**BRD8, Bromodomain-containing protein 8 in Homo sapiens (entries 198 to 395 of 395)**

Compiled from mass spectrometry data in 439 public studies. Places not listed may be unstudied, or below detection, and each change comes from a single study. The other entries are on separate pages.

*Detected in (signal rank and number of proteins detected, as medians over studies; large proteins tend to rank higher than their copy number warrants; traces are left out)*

* A431 cells | #4200 of 8000 (2 studies, 3400 to 5100)
* luminal progenitor cells | #3600 of 5800 (1 study)
* A549 cells (Homo sapiens with Severe acute respiratory syndrome coronavirus 2) | #3700 of 6000 (2 studies, 3200 to 4200)
* Hep3B2.1-7 cells | #3900 of 6600 (1 study)
* MM.1S cells | #4000 of 6900 (4 studies, 2300 to 4700)
* Caco-2 cells (Homo sapiens with Severe acute respiratory syndrome coronavirus 2) | #3800 of 6100 (2 studies, 2800 to 4700)
* SW480 cells | #4100 of 7400 (6 studies, 3700 to 4800)
* MV4-11 cells | #4000 of 7000 (4 studies, 3600 to 4800)
* AMO-1 cells | #3500 of 5300 (1 study)
* ML-2 cells | #3700 of 5800 (1 study)
* UT-7 cells | #3700 of 5900 (1 study)
* iPSC-derived myoblasts | #3700 of 5700 (1 study)
* breast | #3700 of 5900 (1 study)
* DLD-1 cells | #4700 of 9300 (2 studies, 4500 to 4900)
* MOLM-13 cells | #4300 of 7600 (2 studies, 3700 to 4800)
* Ewing sarcoma xenograft tumors (Homo sapiens with Mus musculus) | #3700 of 5600 (1 study)
* NCI-H1975 cells | #4400 of 7900 (1 study)
* lung adenocarcinoma cells | #4200 of 7100 (2 studies, 2500 to 5800)
* MAST109 cells | #4600 of 8700 (1 study)
* cerebral organoids | #4100 of 6800 (3 studies, 3500 to 4500)
* Mast97 cells | #4600 of 8700 (1 study)
* neutrophils | #3500 of 5000 (1 study)
* SW1990 cells | #4100 of 7000 (1 study)
* LP-1 cells | #4500 of 8100 (1 study)
* AC16 cells | #4000 of 6500 (2 studies)
* LX-2 cells | #4200 of 7300 (2 studies, 4000 to 4500)
* BLM cells | #4400 of 7700 (1 study)
* MM6 cells | #3800 of 5900 (1 study)
* pancreatic cancer cells | #4200 of 7000 (2 studies)
* OPM-2 cells | #4500 of 8100 (1 study)
* KG-1a cells | #3900 of 6000 (1 study)
* kidney | #4000 of 6400 (1 study)
* QBI-293 cells | #4200 of 7000 (1 study)
* glioblastoma cells | #4700 of 8700 (2 studies, 2900 to 6400)
* HL-60 cells | #3900 of 5900 (1 study)
* BE(2)-C cells | #4400 of 7400 (1 study)
* SET-2 cells | #3900 of 5900 (1 study)
* U-87 MG cells | #4500 of 7900 (2 studies, 4200 to 4800)
* hESC-derived organoids | #4300 of 7200 (1 study)
* neurons | #3800 of 5800 (1 study)
* peripheral blood AML blasts | #3800 of 5500 (1 study)
* peripheral blood leukemia cells | #3800 of 5500 (1 study)
* ovarian tumor | #4800 of 8900 (1 study)
* double-positive cells | #3900 of 5800 (1 study)
* NCI-H2030 cells | #4600 of 7900 (1 study)
* SK-MEL-2 cells | #4100 of 6600 (1 study)
* dermal fibroblasts | #4300 of 7200 (2 studies, 3400 to 5300)
* cholangiocytes | #4400 of 7500 (1 study)
* SKM-1 cells | #4000 of 6000 (1 study)
* MFM223 and MDA-MB-231 cells | #4300 of 6900 (1 study)
* iPSC-derived cardiac cells | #4300 of 6800 (1 study)
* BJ-5ta cells | #4200 of 6400 (1 study)
* LS174T cells | #4000 of 6000 (1 study)
* HT-29 cells | #4800 of 8300 (4 studies, 3200 to 5400)
* colorectal cancer organoids | #4100 of 6200 (1 study)
* MD55A3 cells | #4600 of 7700 (1 study)
* tumor | #4200 of 6200 (1 study)
* AsPC-1 cells | #4300 of 6700 (1 study)
* valve interstitial cells | #4600 of 7600 (1 study)
* NCI-H1568 cells | #4500 of 7200 (1 study)
* EBC-1 cells | #4500 of 7100 (1 study)
* choroid plexus organoids | #4200 of 6300 (1 study)
* KM12SM cells | #4400 of 6700 (1 study)
* THP-1 macrophages | #4200 of 6300 (2 studies, 3600 to 4800)
* Calu-3 cells | #4600 of 7400 (2 studies, 4400 to 4800)
* iPSC-derived dopaminergic neurons | #5000 of 8800 (1 study)
* LPS141 cells | #4900 of 8200 (1 study)
* HPAC cells | #4300 of 6100 (1 study)
* Huh7 cells (Homo sapiens with SARS coronavirus) | #4400 of 6500 (1 study)
* MCF10A cells | #4600 of 7200 (5 studies, 3300 to 5500)
* WM239A cells | #4600 of 7200 (1 study)
* Calu-3 cells (Homo sapiens with Severe acute respiratory syndrome coronavirus 2) | #4700 of 7400 (3 studies, 4000 to 5000)
* MelJuSo cells | #4500 of 6700 (1 study)
* head and neck squamous cell carcinoma tumor | #5300 of 9200 (1 study)
* pancreatic neuroendocrine neoplasm | #4600 of 7000 (1 study)
* KCNR cells | #5200 of 8700 (1 study)
* osteoblasts | #4700 of 7100 (1 study)
* GSC456 glioblastoma stem cells | #4700 of 7000 (1 study)
* A2780 cells | #4800 of 7300 (1 study)
* KM12C cells | #4700 of 6800 (1 study)
* THP-1 macrophages (Homo sapiens with Vaccinia virus) | #4800 of 7200 (1 study)
* lung | #5700 of 9800 (2 studies, 5300 to 6100)
* iPSC-derived astrocytes (Homo sapiens with JC polyomavirus) | #5000 of 7600 (1 study)
* MEG-01 cells | #5000 of 7400 (1 study)
* colorectal tumor | #5800 of 10000 (1 study)
* colon organoids | #5000 of 7500 (1 study)
* PSN1 cells | #5600 of 8900 (1 study)
* induced neurons | #5200 of 7600 (3 studies, 3900 to 5900)
* endothelial colony forming cells | #5700 of 8300 (1 study)
* HUVEC | #5900 of 8500 (1 study)

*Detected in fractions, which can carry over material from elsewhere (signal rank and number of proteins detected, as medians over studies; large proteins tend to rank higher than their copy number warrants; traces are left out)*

* Huh7 cells, nucleus | #700 of 4200 (1 study)
* HEK293 cells, chromatin | #1000 of 4500 (1 study)

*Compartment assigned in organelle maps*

* nucleus | NCI-H1568 cells, NCI-H1975 cells, NCI-H727 cells, HEK293 cells
* chromatin | U2OS cells
* nucleosol | HCC827 cells, MCF7 cells

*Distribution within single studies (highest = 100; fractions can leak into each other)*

* embryonic stem cells 100, embryoid bodies 84, foreskin fibroblasts 56
* THP-1 cells 100, ME-1 cells 93, HEL92.1.7 cells 93, RS4;11 cells 92, down to HL-60 cells 48
* SK-MEL-1 cells 100, A375 cells 69, RPMI-7951 cells 59, SK-MEL-3 cells 57, down to G-361 cells 42
* SNU-387 cells 100, HLE cells 90, HLF cells 62, HuH-1 cells 59, down to Huh7 cells 29
* MCF7 cells 100, K562 cells 81, SK-MEL-2 cells 70, SK-MEL-147 cells 67, down to A431 cells 40
* MIA PaCa-2 cells 100, PANC-1 cells 61, SW1990 cells 54, AsPC-1 cells 49, down to Panc 10.05 cells 46
* GIN8 cells 100, GIN28 cells 90, astrocytes 25, GIN31 cells 21
* fractions of neural stem cells: nucleus 100, whole 24, cytosol 11

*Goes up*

* human A549 cells | NS1 G184R vs NS1 G184 virus (dsRNA-binding mutant, F103/M106 background) | 1.9x (n=6)
* human A673 Ewing sarcoma cells | 3D culture vs 2D adherent culture, control shGFP cells | 1.5x (n=3)
* primary human brain astrocytes cultured from healthy cortical tissue | HIV-1 and SARS-CoV-2 co-infection vs mock | 1.4x (n=3)
* human HFF-1 foreskin fibroblasts | HCMV infection (72 h) vs mock, in wild-type cells | 1.9x (n=4)
* human induced pluripotent stem cells 201B7 vs human dermal fibroblasts HDF1388 in culture | iPSC 201B7 vs parental dermal fibroblasts | 1.6x (n=3)
* human K029A melanoma cells | chronic BRAF-inhibitor resistant vs parental, both DMSO-treated | 1.4x (n=3)
* early-stage non-small cell lung cancer tumours | large cell neuroendocrine carcinoma vs adenocarcinoma | 1.4x (n=10)
* human SUM159 breast cancer cells | MZ1-resistant vs parental | 1.6x (n=4)

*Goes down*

* human 1BR3-hTERT immortalized fibroblasts | 6 Gy irradiation (48 h) vs untreated, in PBRM1 knockout cells | 1.4x (n=2)
* human 22Rv1 prostate cancer cells | PeS-9 (4 µM, 48 h) vs DMSO vehicle | 2.7x (n=3)
* human A549 lung adenocarcinoma cells | bleomycin (60 ug/mL, 72 h) vs DMSO control | 1.5x (n=5)
* primary B cells isolated from human peripheral blood and cultured | EBV infection (4 days) vs uninfected | 1.3x (n=3)
* primary B cells isolated from human peripheral blood and cultured | EBV infection (7 days) vs uninfected | 1.4x (n=3)
* primary B cells isolated from human peripheral blood and cultured | EBV infection (14 days) vs uninfected | 1.5x (n=3)
* primary B cells isolated from human peripheral blood and cultured | EBV infection (28 days) vs uninfected | 1.5x (n=3)
* colon tissue from colorectal cancer patients | colorectal cancer tumor vs adjacent normal tissue | 1.7x (n=45)
* 10-week cortical organoids differentiated from human induced pluripotent stem cells vs human induced pluripotent stem cells (UCLiOO017-A-1 line) | cortical organoids (IDMA medium) vs undifferentiated iPSCs | 15x (n=3)
* patient-derived GNS166 glioma stem cells cultured as adherent neural stem cell cultures | 5 µM FRB44 vs untreated | 1.6x (n=4)
* CD34-positive hematopoietic stem cells from mobilized peripheral blood of healthy donors, expanded in vitro | 14 days on 2D polystyrene vs day 0 | 1.7x (n=4)
* CD34-positive hematopoietic stem cells from mobilized peripheral blood of healthy donors, expanded in vitro | 14 days on 3D PDMS scaffolds vs day 0 | 1.7x (n=4)
* human HT-1080 cells | PSTK knockout vs wild type, both treated with BSO | quantified only in wild type + BSO (n=5)
* human Huh7.5 hepatoma cells transduced with lentivirus | Zika virus infection vs mock, in empty-vector control cells | 2.2x (n=4)
* human Huh7.5 hepatoma cells transduced with lentivirus | dengue virus 2 infection vs mock, in empty-vector control cells | 1.6x (n=5)
* NP-40-insoluble fraction of human IMR90 lung fibroblasts | replicative senescent vs proliferative | 3.4x (n=4)
* proliferative early-passage human IMR90 lung fibroblasts | Inflachromene (5 days) vs untreated | 1.8x (n=3)
* proliferative early-passage human IMR90 lung fibroblasts | serum starvation (0.01% FBS, 1 day) vs complete medium | 1.6x (n=3)
* induced hepatocytes differentiated from human iPSCs in culture vs human induced pluripotent stem cells | induced hepatocytes vs iPSCs, both control | 1.6x (n=5)
* human iPSC-derived cells carrying doxycycline-inducible NGN2, cultured feeder-free | day 7 of neuronal induction vs undifferentiated iPSCs | 2.4x (n=3)
* human iPSC-derived cells carrying doxycycline-inducible NGN2, cultured feeder-free | day 14 of neuronal induction vs undifferentiated iPSCs | 2.6x (n=3)
* human iPSC-derived endothelial cells vs human induced pluripotent stem cells | iPSC-derived endothelial cells (day 21) vs undifferentiated iPSCs | 4.4x (n=3)
* human induced pluripotent stem cells differentiated into keratinocytes in culture | day 17 of differentiation vs day 0 | 1.9x (n=5)
* human KOLF2.1J iPSCs differentiated into neurons in culture | day 7 of neuronal differentiation vs undifferentiated iPSCs | 1.9x (n=5)
* human KOLF2.1J iPSCs differentiated into neurons in culture | day 10 of neuronal differentiation vs undifferentiated iPSCs | 2.2x (n=5)
* human KOLF2.1J iPSCs differentiated into neurons in culture | day 14 of neuronal differentiation vs undifferentiated iPSCs | 2x (n=5)
* human KOLF2.1J iPSCs differentiated into neurons in culture | day 21 of neuronal differentiation vs undifferentiated iPSCs | 3x (n=5)
* human KOLF2.1J iPSCs differentiated into neurons in culture | day 28 of neuronal differentiation vs undifferentiated iPSCs | 6.4x (n=5)
* human Ff-I01 iPSCs differentiated into hepatocyte-like cells in 2D culture | day 4 of differentiation vs day 0 iPSCs | 2x (n=2)
* human Ff-I01 iPSCs differentiated into hepatocyte-like cells in 2D culture | day 17 of differentiation vs day 0 iPSCs | 1.8x (n=2)
* human Ff-I01 iPSCs differentiated into hepatocyte-like cells in 2D culture | day 21 of differentiation vs day 0 iPSCs | 2x (n=3)
* liver tissue from patients with hepatocellular carcinoma | hepatocellular carcinoma tumor vs adjacent non-tumor tissue | 2.7x (n=124)
* human MCF7 breast cancer cells | STARD7 shRNA knockdown vs control shRNA | 1.5x (n=3)
* human MDA-MB-231 breast cancer cells | palbociclib (7 days) vs DMSO, in serum-containing medium | 1.9x (n=2)
* human MDA-MB-231 breast cancer cells | palbociclib (7 days) vs DMSO, serum-free medium for the last 24 h | 1.8x (n=3)
* human MDA-MB-231 triple-negative breast cancer cells | radioresistant vs parental (radiosensitive) | 2x (n=3)
* pancreatic cells differentiated in vitro from human embryonic stem cell line HUES8 | day 59 duct-like organoids vs day 13 pancreatic progenitors | 1.4x (n=3)
* human RPE1 cells arrested in G1 with palbociclib | palbociclib 6 days vs 2 days | 1.3x (n=3)
* human SH-SY5Y neuroblastoma cells | differentiation for 10 days vs undifferentiated, wild type | 1.6x (n=3)
* human SW1222 colorectal cancer cells | hypoxia vs normoxia, both at pH 6.4 | 1.6x (n=3)
* PMA-differentiated human THP-1 macrophages vs human THP-1 cells | PMA-differentiated M0 macrophages vs undifferentiated THP-1 monocytes | 1.6x (n=3)
* human U937 promonocytic cells | DON vs untreated | 1.4x (n=3)
* human U937 promonocytic cells | DON plus prostratin vs untreated | 1.6x (n=3)
* human WI-38 fibroblast cells | aging vs control | 2.2x

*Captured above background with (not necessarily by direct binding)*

* anti-HA pull-downs from human HEK293 cells | wild-type HA-N-MYC pull-down vs control pull-down | quantified only in WT N-MYC (n=2)
* anti-HA pull-downs from human HEK293 cells | P44L HA-N-MYC pull-down vs control pull-down | quantified only in P44L N-MYC (n=2)
* native mononucleosome chromatin immunoprecipitates from human HEK293T cells | VPS72 antibody IP vs GFP antibody IP | quantified only in VPS72 IP (n=2)
* anti-IgG, anti-CXXC1 and anti-SETD1 immunoprecipitations from human multiple myeloma cells | CXXC1 pull-down vs IgG control | quantified only in CXXC1 IP (n=4)
* immunoprecipitates from human U2OS cells | anti-SUMO2/3 IP vs control IgG IP, in SENP3 knockout cells | quantified only in KO SUMO2/3 IP (n=3)
* anti-FLAG pull-downs from human U2OS cells overexpressing N-terminally FLAG-tagged constructs | FLAG-MRG15 wild type pull-down vs empty vector, no UV | quantified only in WT no UV (n=2)
* anti-FLAG pull-downs from human U2OS cells overexpressing N-terminally FLAG-tagged constructs | FLAG-MRG15 wild type pull-down vs empty vector, 1 h after UV | quantified only in WT UV (n=2)
* streptavidin pull-downs from human U2OS Flp-In T-REx cells expressing TurboID fusions, induced with tetracycline for 24 h | TurboID-Δ133p53β pull-down vs TurboID alone | 2.3x (n=3)

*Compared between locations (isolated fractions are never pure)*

* Homo sapiens CD4+ T cells | nucleus vs cytosol, resting cells | 5.9x higher (n=3)
* Homo sapiens cultured cells | nucleus vs cytoplasm in mock-infected cells | 23x higher (n=4)
* Homo sapiens | fibroblasts vs iPSCs | 1.3x lower (n=3)
* Homo sapiens | foreskin fibroblasts vs H9 embryonic stem cells | 1.4x lower (n=3)
* Homo sapiens | foreskin fibroblasts vs HS980 embryonic stem cells | 1.8x lower (n=3)
* Homo sapiens HEK293F cells | nuclear fraction vs cytoplasmic fraction | 5.7x higher (n=4)
* human neural stem cells | nucleus vs whole cell input | 4.1x higher (n=4)
* human neural stem cells | nucleus vs cytosol | 7.7x higher (n=4)
* Homo sapiens | RKO cells vs iPSCs | 1.4x higher (n=3)

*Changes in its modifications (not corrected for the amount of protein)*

* K174 acetylation (Q9H0E9): human HAP1 cells | MS-275 (3 µM, 24 h) vs untreated | 1.5x lower (n=3)
* K174 acetylation (Q9H0E9): human JJN3 multiple myeloma cells | KANSL2 knockout vs wild type | 1.4x higher (n=4)
* K384 acetylation (Q9H0E9): human HAP1 cells | MS-275 (3 µM, 24 h) vs untreated | 1.6x lower (n=3)
* K481 acetylation (Q9H0E9): human HAP1 cells | MS-275 (3 µM, 24 h) vs untreated | 2x lower (n=3)
* K85 acetylation (Q9H0E9): human HAP1 cells | MS-275 (3 µM, 24 h) vs untreated | 1.6x lower (n=3)
* S1158 phosphorylation (Q9H0E9): human skin-derived mast cells cultured from skin | SCF (8 min) vs untreated | quantified only in SCF 8 min (n=3)
* S1158 phosphorylation (Q9H0E9): human skin-derived mast cells cultured from foreskin tissue | SCF (8 min) vs untreated | quantified only in SCF 8 min (n=3)
* S383 phosphorylation (Q9H0E9): human A549 cells | HBSS starvation (1 h) vs fed DMEM | 2.9x higher (n=6)
* S383 phosphorylation (Q9H0E9): human A549 cells | rapamycin (1 h) vs untreated in DMEM | 3.1x higher (n=6)
* S383 phosphorylation (Q9H0E9): human cardiac myocytes (HCM) in culture | 10% serum (10 min) vs untreated | 4.4x lower (n=4)
* S383 phosphorylation (Q9H0E9): human DLD-1 cells | 10% serum (10 min) vs untreated | 1.8x lower (n=4)
* S383 phosphorylation (Q9H0E9): human PANC-1 pancreatic carcinoma cells | vvDD-IL2 vaccinia virus infection vs mock | 1.5x higher (n=4)
* S383 phosphorylation (Q9H0E9): human SH-SY5Y neuroblastoma cells, serum-starved for 4 h | insulin (10 nM, 15 min) vs unstimulated | 2.9x lower (n=5)
* S383 phosphorylation (Q9H0E9): human SH-SY5Y neuroblastoma cells, serum-starved for 4 h | IGF-1 (10 nM, 15 min) vs unstimulated | 2x lower (n=6)
* S383 phosphorylation (Q9H0E9): human SH-SY5Y neuroblastoma cells, serum-starved for 4 h | 1Ins analog (10 nM, 15 min) vs unstimulated | 2.5x lower (n=6)
* S387 phosphorylation (Q9H0E9): human OVCAR5 ovarian cancer cells | cisplatin for 24 h vs untreated, V5-CT45 cells | 2.3x lower (n=4)
* S579 phosphorylation (Q9H0E9): human SW-480 colorectal adenocarcinoma cells | LB-100 (4 µM, 12 h) vs untreated | 2.8x lower (n=4)
* S585 phosphorylation (Q9H0E9): human DLD-1 cells | 10% serum (10 min) vs untreated | 23x higher (n=4)
* S590 phosphorylation (Q9H0E9): human MIA PaCa-2 cells | 10% serum (10 min) vs untreated | 12x higher (n=4)
* S590 phosphorylation (Q9H0E9): human SU-DHL-4 cells | additional 10% serum (10 min) vs untreated | 4.6x lower (n=4)
* S621 phosphorylation (Q9H0E9): human pancreatic ductal adenocarcinoma cells | copanlisib (24 h) vs vehicle control (24 h) | 1.8x lower (n=3)
* S621 phosphorylation (Q9H0E9): human pancreatic ductal adenocarcinoma cells | copanlisib plus subasumstat (24 h) vs vehicle control (24 h) | 1.7x lower (n=3)
* T175 phosphorylation (Q9H0E9): human NCI-H358 lung cancer cells | MRTX1257 (24 h) vs DMSO | 1.3x lower (n=4)
* T569 phosphorylation (Q9H0E9): human pancreatic ductal adenocarcinoma cells | copanlisib (24 h) vs vehicle control (24 h) | 1.6x higher (n=3)
* T569 phosphorylation (Q9H0E9): human pancreatic ductal adenocarcinoma cells | copanlisib plus subasumstat (24 h) vs vehicle control (24 h) | 1.5x higher (n=3)
* T77 phosphorylation (Q9H0E9): human ML-1 cells | 10% serum (10 min) vs untreated | 5.7x lower (n=4)